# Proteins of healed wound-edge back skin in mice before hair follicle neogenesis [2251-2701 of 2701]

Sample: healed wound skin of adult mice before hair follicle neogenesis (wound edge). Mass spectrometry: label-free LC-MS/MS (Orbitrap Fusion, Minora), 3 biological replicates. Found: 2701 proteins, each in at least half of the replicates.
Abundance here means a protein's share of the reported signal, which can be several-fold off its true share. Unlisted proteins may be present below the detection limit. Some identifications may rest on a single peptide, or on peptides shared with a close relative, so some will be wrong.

| gene | accession | amount (ppm) |
| --- | --- | --- |
| Gsr | P47791 | 2.3 |
| Pelp1 | Q9DBD5 | 2.3 |
| Prss35 | Q8C0F9 | 2.3 |
| Kif13b | A0A286YCV9 | 2.3 |
| Agpat4 | Q8K4X7 | 2.3 |
| Eipr1 | Q8K0G5 | 2.3 |
| Ndufb9 | Q9CQJ8 | 2.3 |
| Mcm5 | P49718 | 2.3 |
| Gabarapl2 | P60521 | 2.3 |
| Bud31 | Q6PGH1 | 2.3 |
| Trim25 | Q61510 | 2.3 |
| Bpgm | P15327 | 2.3 |
| Map3k20 | Q9ESL4 | 2.3 |
| Gpld1 | Q8VCU2 | 2.3 |
| Dnajb1 | Q9QYJ3 | 2.3 |
| Derl1 | Q99J56 | 2.3 |
| Gna11 | P21278 | 2.3 |
| Ak3 | Q9WTP7 | 2.2 |
| Fmr1 | E9QAS8 | 2.2 |
| Itm2b | O89051 | 2.2 |
| Mrps23 | Q8VE22 | 2.2 |
| Cnn1 | Q08091 | 2.2 |
| Rrm1 | P07742 | 2.2 |
| Myo18a | E9QAX2 | 2.2 |
| Pon3 | Q62087 | 2.2 |
| Zmpste24 | Q80W54 | 2.2 |
| Dnajc7 | Q9QYI3 | 2.2 |
| Ace | P09470 | 2.2 |
| Dennd10 | Q9D8N2 | 2.2 |
| Washc4 | Q3UMB9 | 2.2 |
| Ndel1 | Q9ERR1 | 2.2 |
| Seh1l | Q8R2U0 | 2.2 |
| Dnajb6 | O54946 | 2.2 |
| Agk | Q9ESW4 | 2.2 |
| Cpn2 | Q9DBB9 | 2.2 |
| Bpnt2 | Q80V26 | 2.1 |
| Csrp3 | P50462 | 2.1 |
| Uaca | A0A0R4J0S7 | 2.1 |
| Tmem165 | P52875 | 2.1 |
| Mcm3 | P25206 | 2.1 |
| Rap2a | Q80ZJ1 | 2.1 |
| Smarce1 | O54941 | 2.1 |
| Itgb5 | G5E8F8 | 2.1 |
| Rprd1b | Q9CSU0 | 2.1 |
| Igha | A0A0A6YXW6 | 2.1 |
| Hivep3 | A2A884 | 2.1 |
| Urod | P70697 | 2.1 |
| Ltbp4 | Q8K4G1 | 2.1 |
| Grhpr | Q91Z53 | 2.1 |
| Cpsf6 | H3BJW3 | 2.1 |
| Klk9 | Q32M27 | 2.1 |
| Eif2b4 | D3Z780 | 2.1 |
| Polr3b | P59470 | 2.1 |
| Rab35 | Q6PHN9 | 2.1 |
| Gbp3 | Q61107 | 2.1 |
| Camk2g | Q923T9 | 2.1 |
| Eef1e1 | Q9D1M4 | 2.1 |
| Crot | Q9DC50 | 2 |
| Stfa2 | P35174 | 2 |
| Igfbp7 | E9Q5D9 | 2 |
| Ccdc22 | Q9JIG7 | 2 |
| Irf2bpl | Q8K3X4 | 2 |
| Trnt1 | Q8K1J6 | 2 |
| S100a1 | P56565 | 2 |
| Lrrfip1 | Q3UZ39 | 2 |
| Iah1 | Q9DB29 | 2 |
| Ugt1a7 | Q6ZQM8 | 2 |
| Nup214 | Q80U93 | 2 |
| Myo1b | Q7TQD7 | 2 |
| Pigs | Q6PD26 | 2 |
| Pfdn6 | Q03958 | 2 |
| Slk | O54988 | 2 |
| 2310035C23Rik | E9QM90 | 2 |
| Tap1 | P21958 | 2 |
| Plek | Q9JHK5 | 2 |
| Snw1 | A0A0B4J1E2 | 2 |
| Naxe | Q8K4Z3 | 2 |
| Dbt | P53395 | 2 |
| Cdkl2 | Q9QUK0 | 1.9 |
| Gpnmb | Q99P91 | 1.9 |
| Gabpa | Q00422 | 1.9 |
| Mpst | Q99J99 | 1.9 |
| Xpot | Q9CRT8 | 1.9 |
| Mta2 | Q9R190 | 1.9 |
| Gyg | K3W4S6 | 1.9 |
| Ckmt2 | Q6P8J7 | 1.9 |
| Dsg3 | O35902 | 1.9 |
| Csf1r | P09581 | 1.9 |
| Dlgap4 | B1AZP2 | 1.9 |
| Nbas | E9Q411 | 1.9 |
| Pes1 | Q5SQ20 | 1.9 |
| Golt1b | Q9CR60 | 1.9 |
| Rabac1 | Q9Z0S9 | 1.9 |
| Agfg1 | A0A087WR52 | 1.9 |
| Ptges2 | Q8BWM0 | 1.9 |
| Gpd2 | A2AQR0 | 1.9 |
| Cnot3 | Q8K0V4 | 1.9 |
| Pepd | Q11136 | 1.9 |
| Lypd3 | Q91YK8 | 1.9 |
| Gfus | P23591 | 1.9 |
| Mesd | Q9ERE7 | 1.9 |
| Krtdap | Q3V2T4 | 1.8 |
| Tmem119 | Q8R138 | 1.8 |
| Tpst1 | O70281 | 1.8 |
| Cpn1 | Q9JJN5 | 1.8 |
| Lama2 | Q60675 | 1.8 |
| Myo9b | E9PZW8 | 1.8 |
| Smap1 | Q91VZ6 | 1.8 |
| Stx5a | I1E4X1 | 1.8 |
| Dennd4c | A6H8H2 | 1.8 |
| Cpxm1 | Q9Z100 | 1.8 |
| Mgat1 | P27808 | 1.8 |
| Hs2st1 | Q8R3H7 | 1.8 |
| Ncoa5 | Q91W39 | 1.7 |
| Ndufs5 | Q99LY9 | 1.7 |
| Susd2 | Q9DBX3 | 1.7 |
| Txnl4a | P83877 | 1.7 |
| Selenon | D3Z2R5 | 1.7 |
| Mprip | Q5SWZ5 | 1.7 |
| Fhl2 | O70433 | 1.7 |
| Rab22a | P35285 | 1.7 |
| Ntmt1 | Q8R2U4 | 1.7 |
| Glt8d1 | Q6NSU3 | 1.7 |
| Snap29 | Q9ERB0 | 1.7 |
| Hsd17b7 | O88736 | 1.7 |
| Pgp | Q8CHP8 | 1.7 |
| Slc35f6 | Q8VE96 | 1.7 |
| Ptk2b | Q9QVP9 | 1.7 |
| Vti1b | O88384 | 1.7 |
| Stxbp1 | O08599 | 1.7 |
| Atg7 | A0A0A0MQN4 | 1.7 |
| Kpna6 | O35345 | 1.7 |
| Mrps27 | Q8BK72 | 1.7 |
| Ppp1r13l | Q5I1X5 | 1.7 |
| Commd6 | Q3V4B5 | 1.6 |
| Pxn | F8VQ28 | 1.6 |
| Gbp7 | Q91Z40 | 1.6 |
| Spice1 | Q8C804 | 1.6 |
| Smarca5 | Q91ZW3 | 1.6 |
| Prmt5 | A0A0R4J049 | 1.6 |
| Htra1 | Q9R118 | 1.6 |
| Vps4b | P46467 | 1.6 |
| Prpf4 | Q9DAW6 | 1.6 |
| Esrp1 | F8WGU3 | 1.6 |
| Ptpra | P18052 | 1.6 |
| Get4 | Q9D1H7 | 1.6 |
| Cox5a | P12787 | 1.6 |
| Faf1 | P54731 | 1.6 |
| Slc1a5 | Q9ESU7 | 1.6 |
| Ctbp2 | P56546 | 1.6 |
| Gpd1 | P13707 | 1.6 |
| Stam2 | O88811 | 1.5 |
| Sod2 | P09671 | 1.5 |
| Ptgr3 | Q8BGC4 | 1.5 |
| 9030624J02Rik | I1E4X5 | 1.5 |
| Hacd3 | Q8K2C9 | 1.5 |
| Eml4 | F8WJ93 | 1.5 |
| Manbal | A2BGN7 | 1.5 |
| Nhlrc3 | Q8CCH2 | 1.5 |
| Sec24b | Q80ZX0 | 1.5 |
| Dock2 | Q8C3J5 | 1.5 |
| Entpd1 | Q8CDV7 | 1.5 |
| Sting1 | Q3TBT3 | 1.5 |
| Tmem167a | Q9CR64 | 1.5 |
| Mfsd1 | Q9DC37 | 1.5 |
| Galnt2 | Q6PB93 | 1.5 |
| Thoc3 | Q8VE80 | 1.5 |
| Tmem26 | Q3UP23 | 1.5 |
| Memo1 | Q91VH6 | 1.5 |
| Iqgap2 | Q3UQ44 | 1.4 |
| Pecam1 | B1ARB3 | 1.4 |
| Ndufb6 | Q3UIU2 | 1.4 |
| Sbno2 | Q7TNB8 | 1.4 |
| Nelfb | Q8C4Y3 | 1.4 |
| Bcas2 | Q9D287 | 1.4 |
| Ube2h | P62257 | 1.4 |
| Tubal3 | Q3UX10 | 1.4 |
| Sec16a | E9QAT4 | 1.4 |
| Lancl2 | Q9JJK2 | 1.4 |
| Pnkp | G5E8N7 | 1.4 |
| Tmc4 | F8VQ45 | 1.4 |
| Bdh1 | Q80XN0 | 1.4 |
| Gm20498 | E9PVN6 | 1.4 |
| Bag1 | A0A1L1SRT0 | 1.4 |
| Aldh4a1 | Q8CHT0 | 1.4 |
| Ogfr | Q99PG2 | 1.4 |
| Guk1 | Q64520 | 1.4 |
| Nup58 | Q8R332 | 1.4 |
| Lsm12 | Q9D0R8 | 1.4 |
| Commd9 | Q8K2Q0 | 1.4 |
| Acap2 | Q6ZQK5 | 1.4 |
| Idh3g | P70404 | 1.4 |
| Hypk | Q9CR41 | 1.4 |
| Igkv12-41 | A0A140T8Q1 | 1.3 |
| Trappc12 | Q8K2L8 | 1.3 |
| Rbfox2 | Q8BP71 | 1.3 |
| Crkl | P47941 | 1.3 |
| Sbf1 | Q6ZPE2 | 1.3 |
| Rock2 | A0A1Y7VMN0 | 1.3 |
| Arl3 | Q9WUL7 | 1.3 |
| Cnbp | P53996 | 1.3 |
| Ccdc80 | Q8R2G6 | 1.3 |
| Rpa3 | Q9CQ71 | 1.3 |
| Ttn | A2ASS6 | 1.3 |
| Galns | Q571E4 | 1.3 |
| Commd3 | Q63829 | 1.3 |
| Plbd2 | Q3TCN2 | 1.3 |
| Trex1 | Q91XB0 | 1.3 |
| Far2 | Q7TNT2 | 1.3 |
| Scaf8 | Q6DID3 | 1.3 |
| Sdr9c7 | Q8K3P0 | 1.3 |
| Gpaa1 | Q9WTK3 | 1.3 |
| Obox7 | Q4KL20 | 1.3 |
| Isyna1 | Q9JHU9 | 1.3 |
| Ttc38 | A3KMP2 | 1.3 |
| Fkbp15 | Q6P9Q6 | 1.3 |
| Man1b1 | A2AJ15 | 1.2 |
| Ctsg | P28293 | 1.2 |
| Serpinb3b | Q9D1Q5 | 1.2 |
| Mfap4 | Q9D1H9 | 1.2 |
| Naglu | O88325 | 1.2 |
| Abcf1 | Q6P542 | 1.2 |
| Prpsap1 | B1AT82 | 1.2 |
| Slmap | Q3URD3 | 1.2 |
| Clasp1 | A0A087WQ31 | 1.2 |
| Ppp1r21 | Q3TDD9 | 1.2 |
| Plin2 | P43883 | 1.2 |
| Iscu | D3Z7W0 | 1.2 |
| Sun1 | Q9D666 | 1.2 |
| Clns1a | Q923F1 | 1.2 |
| Casp7 | P97864 | 1.2 |
| Rpe | B2KGF0 | 1.2 |
| Shc1 | P98083 | 1.2 |
| Mthfd1l | Q3V3R1 | 1.2 |
| Tm9sf4 | Q8BH24 | 1.2 |
| Ppp2r5c | Q60996 | 1.2 |
| Gm5239 | D3YYZ2 | 1.2 |
| Ppp4c | P97470 | 1.2 |
| Nln | Q91YP2 | 1.2 |
| Vps26c | O35075 | 1.2 |
| Srsf11 | E9Q6E5 | 1.2 |
| Ear2 | P97425 | 1.2 |
| Baz1b | Q9Z277 | 1.2 |
| Myoz1 | Q9JK37 | 1.1 |
| Strn4 | P58404 | 1.1 |
| Stx18 | Q8VDS8 | 1.1 |
| Lsm2 | O35901 | 1.1 |
| Akt1 | P31750 | 1.1 |
| Neb | E9Q1W3 | 1.1 |
| Nmral1 | Q8K2T1 | 1.1 |
| Igbp1 | Q61249 | 1.1 |
| Txndc9 | Q9CQ79 | 1.1 |
| Nckipsd | Q9ESJ4 | 1.1 |
| Scyl1 | Q9EQC5 | 1.1 |
| Ubxn1 | Q922Y1 | 1.1 |
| Thumpd1 | Q99J36 | 1.1 |
| Eif2ak2 | Q03963 | 1.1 |
| Osbpl8 | B9EJ86 | 1.1 |
| Dglucy | E9QMK9 | 1.1 |
| Gstz1 | Q9WVL0 | 1.1 |
| Stk10 | O55098 | 1.1 |
| Fam83h | Q148V8 | 1.1 |
| Soat1 | Q61263 | 1.1 |
| Scoc | Q78YZ6 | 1 |
| Macroh2a2 | Q8CCK0 | 1 |
| Gbf1 | Q6DFZ1 | 1 |
| Lmf2 | Q8C3X8 | 1 |
| Dock7 | A2A9M4 | 1 |
| Ckap5 | A2AGT5 | 1 |
| C2 | P21180 | 1 |
| Lamb2 | Q61292 | 1 |
| Mtx1 | F7C846 | 1 |
| Bin2 | S4R270 | 1 |
| Saal1 | Q9D2C2 | 1 |
| Septin5 | Q9Z2Q6 | 1 |
| Sec24a | Q3U2P1 | 1 |
| Epn1 | Q80VP1 | 1 |
| Palmd | A0A0R4J0J0 | 1 |
| Mbd3 | Q9Z2D8 | 0.99 |
| Mapre2 | Q8R001 | 0.99 |
| Mon2 | Q80TL7 | 0.98 |
| Zbed5 | B2RPU8 | 0.96 |
| Thumpd3 | P97770 | 0.96 |
| Tbc1d2b | Q3U0J8 | 0.95 |
| Rassf2 | Q8BMS9 | 0.94 |
| Tbc1d24 | Q3UUG6 | 0.94 |
| Naa40 | Q8VE10 | 0.94 |
| Gtf2f1 | Q3THK3 | 0.93 |
| Vps33a | Q9D2N9 | 0.93 |
| Arhgap26 | Q6ZQ82 | 0.93 |
| Clpp | O88696 | 0.92 |
| Xrcc5 | P27641 | 0.92 |
| Dusp14 | Q9JLY7 | 0.91 |
| Naa25 | Q8BWZ3 | 0.91 |
| Nt5c2 | E9Q9M1 | 0.9 |
| Rpa1 | Q5SWN2 | 0.9 |
| Nudt2 | P56380 | 0.9 |
| Btf3l4 | Q9CQH7 | 0.89 |
| Opa1 | P58281 | 0.89 |
| Cdk2 | P97377 | 0.89 |
| Map1s | Q8C052 | 0.85 |
| Spryd7 | Q3TFQ1 | 0.85 |
| Xrn2 | Q9DBR1 | 0.85 |
| Tmem126a | Q9D8Y1 | 0.85 |
| Alox12e | P55249 | 0.84 |
| Bbox1 | Q924Y0 | 0.84 |
| Nexn | A0A0G2JEX1 | 0.84 |
| Rps6ka4 | Q9Z2B9 | 0.81 |
| Cdc42bpb | Q7TT50 | 0.81 |
| Fgfbp1 | O70514 | 0.8 |
| Ppfia1 | B2RXQ2 | 0.79 |
| Q91V76 | Q91V76 | 0.79 |
| Myom1 | Q62234 | 0.78 |
| Nefh | P19246 | 0.78 |
| Dctn4 | Q8CBY8 | 0.78 |
| Pdlim3 | A0A1B0GSX6 | 0.77 |
| Serpinb8 | O08800 | 0.77 |
| Commd7 | Q8BG94 | 0.76 |
| Hspa1l | P16627 | 0.76 |
| Pi4k2a | Q2TBE6 | 0.76 |
| Cercam | A3KGW5 | 0.75 |
| Mycbp | A2A7K5 | 0.75 |
| Prpf40a | Q9R1C7 | 0.75 |
| Serpinb6c | W4VSP4 | 0.74 |
| Vkorc1l1 | Q6TEK5 | 0.74 |
| Btf3 | Q64152 | 0.74 |
| Tmem87a | A2AQJ6 | 0.73 |
| Tprkb | Q8QZZ7 | 0.72 |
| Stat2 | E9QJX9 | 0.72 |
| Scyl2 | Q8CFE4 | 0.72 |
| Pofut1 | Q91ZW2 | 0.72 |
| Mest | D3Z383 | 0.72 |
| Ric8a | Q3TIR3 | 0.71 |
| Tgfb1i1 | Q62219 | 0.71 |
| Map2k3 | O09110 | 0.71 |
| Commd8 | Q9CZG3 | 0.71 |
| Rimoc1 | Q8BR90 | 0.7 |
| Minpp1 | Q9Z2L6 | 0.7 |
| Aldh1a3 | Q9JHW9 | 0.7 |
| Aldoc | P05063 | 0.69 |
| Dnm3 | E9QLL2 | 0.69 |
| Cavin2 | Q63918 | 0.68 |
| Afdn | E9Q9C3 | 0.68 |
| Creg1 | O88668 | 0.68 |
| Icam1 | P13597 | 0.68 |
| Ist1 | Q9CX00 | 0.68 |
| Parp1 | Q921K2 | 0.67 |
| Slc44a1 | A2AMH4 | 0.67 |
| Dnase1l2 | Q9D1G0 | 0.66 |
| Antxr2 | A0A0G2JE26 | 0.66 |
| Usp47 | A0A1L1SV73 | 0.65 |
| Hp | Q61646 | 0.65 |
| Slc26a2 | Q62273 | 0.65 |
| Fndc3b | A0A0R4J0H8 | 0.65 |
| RO60 | O08848 | 0.65 |
| Sil1 | Q9EPK6 | 0.64 |
| Stx8 | O88983 | 0.63 |
| Fah | P35505 | 0.63 |
| Mia2 | A0A1W2P711 | 0.63 |
| Col6a5 | A0A140T8T7 | 0.62 |
| Zpr1 | Q62384 | 0.62 |
| Uqcrfs1 | Q9CR68 | 0.62 |
| Ranbp3 | Q9CT10 | 0.62 |
| Serpinb11 | Q9CQV3 | 0.62 |
| Gm5938 | A2AEN9 | 0.62 |
| Lpar1 | P61793 | 0.62 |
| Washc1 | Q8VDD8 | 0.62 |
| Anapc4 | Q91W96 | 0.62 |
| Serpina9 | Q9D7D2 | 0.61 |
| Zc3h15 | Q3TIV5 | 0.61 |
| Dis3 | Q9CSH3 | 0.6 |
| Scamp3 | Q3UXS0 | 0.6 |
| Dkc1 | Q9ESX5 | 0.59 |
| Vps16 | G3X8X7 | 0.59 |
| Mob4 | Q6PEB6 | 0.59 |
| Prkar2a | Q8K1M3 | 0.58 |
| Ctps1 | P70698 | 0.57 |
| H1-1 | P43275 | 0.57 |
| Slc2a3 | P32037 | 0.57 |
| Ptgfrn | Q9WV91 | 0.56 |
| Hs1bp3 | Q3TC93 | 0.56 |
| Ciao2b | Q9D187 | 0.56 |
| Atrx | Q61687 | 0.55 |
| Pds5a | E9QPI5 | 0.54 |
| Pip | P02816 | 0.54 |
| Serpina10 | Q8R121 | 0.52 |
| Gucy1b1 | O54865 | 0.52 |
| Ube3a | O08759 | 0.51 |
| Rasa1 | E9PYG6 | 0.51 |
| Vcam1 | P29533 | 0.51 |
| Slc16a3 | P57787 | 0.5 |
| Pdgfrb | E9QN12 | 0.5 |
| Rab27b | Q99P58 | 0.5 |
| Acp7 | B2RRA7 | 0.49 |
| Stambp | Q9CQ26 | 0.49 |
| Dst | S4R1P5 | 0.48 |
| Naa10 | Q3V4D5 | 0.48 |
| 2200002D01Rik | Q9D809 | 0.47 |
| Mrpl39 | Q9JKF7 | 0.47 |
| Gnl3 | Q8CI11 | 0.46 |
| Ankrd13d | Q6PD24 | 0.46 |
| Sympk | Q80X82 | 0.46 |
| Cog3 | E9QL65 | 0.45 |
| Sacm1l | Q9EP69 | 0.44 |
| Polr1c | P52432 | 0.44 |
| Pltp | P55065 | 0.43 |
| Eno2 | P17183 | 0.42 |
| Map2k2 | Q63932 | 0.42 |
| Fadd | Q61160 | 0.4 |
| Crybg1 | A0A0G2JG52 | 0.4 |
| Nhlrc2 | Q8BZW8 | 0.39 |
| Stxbp2 | F8WGM5 | 0.39 |
| Cog6 | A0A0R4J0L5 | 0.39 |
| Ddx42 | Q810A7 | 0.38 |
| Fam91a1 | Q3UVG3 | 0.37 |
| Ppp1r14b | Q62084 | 0.37 |
| Kpna2 | P52293 | 0.37 |
| Cdh5 | P55284 | 0.37 |
| Rapgef2 | A0A0A6YWG7 | 0.37 |
| Il36a | Q9JLA2 | 0.37 |
| Nat10 | Q8K224 | 0.37 |
| Drap1 | D3YY09 | 0.35 |
| Vps45 | P97390 | 0.33 |
| Cdc42ep4 | Q9JM96 | 0.32 |
| Hspb7 | P35385 | 0.31 |
| Entpd5 | Q3TQC7 | 0.3 |
| Ap2s1 | P62743 | 0.3 |
| Maged2 | Q9ER67 | 0.3 |
| Tmtc3 | G5E8C4 | 0.29 |
| Skap2 | Q3UND0 | 0.29 |
| Tbc1d9b | Q5SVR0 | 0.28 |
| Srgap1 | D3YZW1 | 0.27 |
| Ntpcr | Q9CQA9 | 0.25 |
| Dpy30 | Q99LT0 | 0.24 |
| Afg3l2 | Q8JZQ2 | 0.23 |
| Inf2 | Q0GNC1 | 0.23 |
| Selenbp2 | A0A0R4J135 | 0.22 |
| Mms19 | Q9D071 | 0.22 |
| Pir | Q9D711 | 0.2 |
| Prp4k | Q61136 | 0.18 |
| Vac14 | Q80WQ2 | 0.18 |
| Git1 | Q68FF6 | 0.16 |
| Vps41 | Q5KU39 | 0.15 |
| Specc1 | Q5SXY1 | 0.14 |
| Cyp4f37 | Q3V1F1 | 0.14 |
| Cdc42ep5 | Q9Z0X0 | 0.13 |
| Lnpep | Q8C129 | 0.11 |
| Hmbs | P22907 | 0.11 |
| Pnn | Q3TUQ5 | 0.1 |
| Ehbp1l1 | E9QP49 | 0.097 |
| Gm14399 | A2ARW8 | 0.055 |